== tmed5, Transmembrane emp24 domain-containing protein 5 precursor, Danio rerio [Q7T2E9] ==

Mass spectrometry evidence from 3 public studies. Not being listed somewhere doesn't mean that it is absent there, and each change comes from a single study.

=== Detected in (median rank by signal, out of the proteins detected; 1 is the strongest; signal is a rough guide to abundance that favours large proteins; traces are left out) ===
• liver [no. 1300 of 5200 (1 study)]
• larval trunk [no. 3800 of 6800 (1 study)]
• PAC2 cells [no. 3800 of 6400 (1 study)]